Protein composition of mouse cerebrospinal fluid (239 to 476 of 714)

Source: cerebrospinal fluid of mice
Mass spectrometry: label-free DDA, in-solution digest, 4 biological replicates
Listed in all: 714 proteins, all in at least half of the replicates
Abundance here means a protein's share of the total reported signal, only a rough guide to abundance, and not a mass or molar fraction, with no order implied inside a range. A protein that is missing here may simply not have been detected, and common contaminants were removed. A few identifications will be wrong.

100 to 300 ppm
Ace, Angiotensin-converting enzyme
Adamts1, A disintegrin and metalloproteinase with thrombospondin motifs 1
Agrn, Agrin
Ahcyl1, S-adenosylhomocysteine hydrolase-like protein 1
Aldh1a1/Aldh1a7, Aldehyde dehydrogenase 1A1
Aldoc, Fructose-bisphosphate aldolase C
Ambp, Protein AMBP
Amy1, Alpha-amylase 1
Atp2b4, Plasma membrane calcium-transporting ATPase 4
Atp5f1d, ATP synthase F(1) complex subunit delta, mitochondrial
Atp5pb, ATP synthase peripheral stalk subunit b, mitochondrial
Atp5po, ATP synthase peripheral stalk subunit OSCP, mitochondrial
Atp6v1f, V-type proton ATPase subunit F
C1qb, Complement C1q subcomponent subunit B
C2, Complement C2
C8g, Complement component C8 gamma chain
Cadm1, Cell adhesion molecule 1
Calca, Calcitonin gene-related peptide 1
Cd81, CD81 antigen
Cfl1, Cofilin-1
Clstn3, Calsyntenin-3
Col1a2, Collagen alpha-2(I) chain
Cpb2, Carboxypeptidase B2
Crtac1, Cartilage acidic protein 1
Ctnna2, Catenin alpha-2
Dbi, Acyl-CoA-binding protein
Ddx46, Probable ATP-dependent RNA helicase DDX46
Dlg4, Disks large homolog 4
Dsp, Desmoplakin
Dynll2/Dynll1, Dynein light chain 2, cytoplasmic
Ecrg4, Augurin
Eef1a1/Eef1a2, Elongation factor 1-alpha 1
Eno2, Gamma-enolase
Epdr1, Mammalian ependymin-related protein 1
Epha4, Ephrin type-A receptor 4
Extl2, Exostosin-like 2
Fga, Fibrinogen alpha chain
Fgb, Fibrinogen beta chain
Fmod, Fibromodulin
Gas6, Growth arrest-specific protein 6
Gdi1, Rab GDP dissociation inhibitor alpha
Ggh, Gamma-glutamyl hydrolase
Got2, Aspartate aminotransferase, mitochondrial
Gpx3, Glutathione peroxidase 3
Gstm1, Glutathione S-transferase Mu 1
Hk1, Hexokinase-1
Hsp90ab1, Heat shock protein HSP 90-beta
Hspa5, Endoplasmic reticulum chaperone BiP
Ighg1, Ig gamma-1 chain C region secreted form
Ighm, Immunoglobulin heavy constant mu
Il1rap, Interleukin-1 receptor accessory protein
Itih3, Inter-alpha-trypsin inhibitor heavy chain H3
Jchain, Immunoglobulin J chain
Jup, Junction plakoglobin
L1cam, Neural cell adhesion molecule L1
Lcat, Phosphatidylcholine-sterol acyltransferase
Lgals1, Galectin-1
Lifr, Leukemia inhibitory factor receptor
Lman2, Vesicular integral-membrane protein VIP36
Man1a1, Mannosyl-oligosaccharide 1,2-alpha-mannosidase IA
Map1b, Microtubule-associated protein 1B
Mup3, Major urinary protein 3
Myoc, Myocilin
Nfasc, Neurofascin
Nsf, Vesicle-fusing ATPase
Omg, Oligodendrocyte-myelin glycoprotein
P06330, Ig heavy chain V region AC38 205.12
Pcolce, Procollagen C-endopeptidase enhancer 1
Pgk1, Phosphoglycerate kinase 1
Pglyrp1, Peptidoglycan recognition protein 1
Plp1, Myelin proteolipid protein
Plxdc2, Plexin domain-containing protein 2
Ppfia3, Liprin-alpha-3
Ppp3r1, Calcineurin subunit B type 1
Prdx3, Thioredoxin-dependent peroxide reductase, mitochondrial
Prdx6, Peroxiredoxin-6
Ptprn, Receptor-type tyrosine-protein phosphatase-like N
Rala/Ralb, Ras-related protein Ral-A
Serpina3m, Serine protease inhibitor A3M
Sirt2, NAD-dependent protein deacetylase sirtuin-2
Slc1a3, Excitatory amino acid transporter 1
Slc25a18, Mitochondrial glutamate carrier 2
Sorl1, Sortilin-related receptor
Stx1a, Syntaxin-1A
Stxbp1, Syntaxin-binding protein 1
Sv2a, Synaptic vesicle glycoprotein 2A
Tmem132a, Transmembrane protein 132A
Tuba1a/Tuba3a, Tubulin alpha-1A chain
Tufm, Elongation factor Tu, mitochondrial
Vstm2a, V-set and transmembrane domain-containing protein 2A
Ywhab, 14-3-3 protein beta/alpha
Ywhae, 14-3-3 protein epsilon
Ywhag, 14-3-3 protein gamma

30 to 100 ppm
Aamdc, Mth938 domain-containing protein
Abat, 4-aminobutyrate aminotransferase, mitochondrial
Abcb1a/Abcb1b, ATP-dependent translocase ABCB1
Acat1, Acetyl-CoA acetyltransferase, mitochondrial
Ache, Acetylcholinesterase
Actr2, Actin-related protein 2
Aifm1, Apoptosis-inducing factor 1, mitochondrial
Aldh1a2, Retinal dehydrogenase 2
Ank2, Ankyrin-2
Anxa2, Annexin A2
Ap2a1, AP-2 complex subunit alpha-1
Ap2b1, AP-2 complex subunit beta
Atp1b1, Sodium/potassium-transporting ATPase subunit beta-1
Atp5pd, ATP synthase peripheral stalk subunit d, mitochondrial
Atp6ap2, Renin receptor
Atp6v1a, V-type proton ATPase catalytic subunit A
Basp1, Brain acid soluble protein 1
Blvrb, Flavin reductase (NADPH)
Cadm2, Cell adhesion molecule 2
Cant1, Soluble calcium-activated nucleotidase 1
Cap1, Adenylyl cyclase-associated protein 1
Ccn2, CCN family member 2
Cd14, Monocyte differentiation antigen CD14
Cgref1, Cell growth regulator with EF hand domain protein 1
Cntn4, Contactin-4
Cntnap2, Contactin-associated protein-like 2
Col1a1, Collagen alpha-1(I) chain
Col3a1, Collagen alpha-1(III) chain
Cox5a, Cytochrome c oxidase subunit 5A, mitochondrial
Cpn2, Carboxypeptidase N subunit 2
Cs, Citrate synthase, mitochondrial
Ctnnb1, Catenin beta-1
Ctss, Cathepsin S
Cyc1, Cytochrome c1, heme protein, mitochondrial
Dcn, Decorin
Dlat, Dihydrolipoyllysine-residue acetyltransferase component of pyruvate dehydrogenase complex, mitochondrial
Dlg1, Disks large homolog 1
Dlg2, Disks large homolog 2
Dnm1, Dynamin-1
Dpysl2, Dihydropyrimidinase-related protein 2
Efemp2, EGF-containing fibulin-like extracellular matrix protein 2
Efnb3, Ephrin-B3
Egfr, Epidermal growth factor receptor
F5, Coagulation factor V
Fam20c, Extracellular serine/threonine protein kinase FAM20C
Fbln5, Fibulin-5
Fgfr1, Fibroblast growth factor receptor 1
Gda, Guanine deaminase
Gfap, Glial fibrillary acidic protein
Ggt7, Glutathione hydrolase 7
Gls, Glutaminase kidney isoform, mitochondrial
Gnai1/Gnai3/Gnai2, Guanine nucleotide-binding protein G(i) subunit alpha-1
Got1, Aspartate aminotransferase, cytoplasmic
Gpc1, Glypican-1
Gstp1/Gstp2, Glutathione S-transferase P 1
Hadhb, Trifunctional enzyme subunit beta, mitochondrial
Heg1, Protein HEG homolog 1
Hrg, Histidine-rich glycoprotein
Hsp90aa1, Heat shock protein HSP 90-alpha
Hsp90b1, Endoplasmin
Idh3g, Isocitrate dehydrogenase [NAD] subunit gamma 1, mitochondrial
Ids, Iduronate 2-sulfatase
Igkv12-41, Immunoglobulin kappa chain variable 12-41
Iglon5, IgLON family member 5
Igsf8, Immunoglobulin superfamily member 8
Ina, Alpha-internexin
Islr, Immunoglobulin superfamily containing leucine-rich repeat protein
Itih1, Inter-alpha-trypsin inhibitor heavy chain H1
Itih4, Inter alpha-trypsin inhibitor, heavy chain 4
Itih5, Inter-alpha-trypsin inhibitor heavy chain H5
Klkb1, Plasma kallikrein
Lamb2, Laminin subunit beta-2
Lamp1, Lysosome-associated membrane glycoprotein 1
Lamp2, Lysosome-associated membrane glycoprotein 2
Ldha, L-lactate dehydrogenase A chain
Lfng, Beta-1,3-N-acetylglucosaminyltransferase lunatic fringe
Lgi1, Leucine-rich glioma-inactivated protein 1
Lgmn, Legumain
Lingo1, Leucine-rich repeat and immunoglobulin-like domain-containing nogo receptor-interacting protein 1
Lrp1, Prolow-density lipoprotein receptor-related protein 1
Mag, Myelin-associated glycoprotein
Maob, Amine oxidase [flavin-containing] B
Map2, Microtubule-associated protein 2
Mb, Myoglobin
Mdh2, Malate dehydrogenase, mitochondrial
Megf10, Multiple epidermal growth factor-like domains protein 10
Metrn, Meteorin
Minpp1, Multiple inositol polyphosphate phosphatase 1
Mmp2, 72 kDa type IV collagenase
Mthfd1l, Monofunctional C1-tetrahydrofolate synthase, mitochondrial
Mtx2, Metaxin-2
Ncam2, Neural cell adhesion molecule 2
Ncan, Neurocan core protein
Nceh1, Neutral cholesterol ester hydrolase 1
Ndufs3, NADH dehydrogenase [ubiquinone] iron-sulfur protein 3, mitochondrial
Ndufs7, NADH dehydrogenase [ubiquinone] iron-sulfur protein 7, mitochondrial
Ndufs8, NADH dehydrogenase [ubiquinone] iron-sulfur protein 8, mitochondrial
Nicol1, NELL2-interacting cell ontogeny regulator 1
Nlgn4l, Neuroligin 4-like
Npc2, NPC intracellular cholesterol transporter 2
Npdc1, Neural proliferation differentiation and control protein 1
Nptn, Neuroplastin
Nptx2, Neuronal pentraxin-2
Obp1a, Odorant-binding protein 1a
Ogdh, 2-oxoglutarate dehydrogenase complex component E1
P01672, Ig kappa chain V-III region PC 7940
P4hb, Protein disulfide-isomerase
Pde2a, cGMP-dependent 3',5'-cyclic phosphodiesterase
Pdha1, Pyruvate dehydrogenase E1 component subunit alpha, somatic form, mitochondrial
Pdyn, Proenkephalin-B
Pgam1, Phosphoglycerate mutase 1
Pgm1, Phosphoglucomutase-1
Phb2, Prohibitin-2
Pld3, 5'-3' exonuclease PLD3
Plod1, Procollagen-lysine,2-oxoglutarate 5-dioxygenase 1
Pmch, Pro-MCH
Prdx1, Peroxiredoxin-1
Prg4, Proteoglycan 4
Prrt3, Proline-rich transmembrane protein 3
Pvalb, Parvalbumin alpha
Rab5a, Ras-related protein Rab-5A
Rap1b/Rap1a, Ras-related protein Rap-1b
Rbp1, Retinol-binding protein 1
Rgma, Repulsive guidance molecule A
Sdf4, 45 kDa calcium-binding protein
Sdha, Succinate dehydrogenase [ubiquinone] flavoprotein subunit, mitochondrial
Sema6d, Semaphorin-6D
Sfxn1, Sideroflexin-1
Slc25a46, Mitochondrial outer membrane protein SLC25A46
Slc8a1, Sodium/calcium exchanger 1
Slc8a2, Sodium/calcium exchanger 2
Snap25, Synaptosomal-associated protein 25
Snca, Alpha-synuclein
Spock1, Testican-1
Spock2, Testican-2
Stx1b, Syntaxin-1B
Syn1, Synapsin-1
Syn2, Synapsin-2
Tgfbi, Transforming growth factor-beta-induced protein ig-h3
Timp2, Metalloproteinase inhibitor 2
Tkt, Transketolase
Vcp, Transitional endoplasmic reticulum ATPase
Vim, Vimentin
Vip, VIP peptides
Vstm2b, V-set and transmembrane domain-containing protein 2B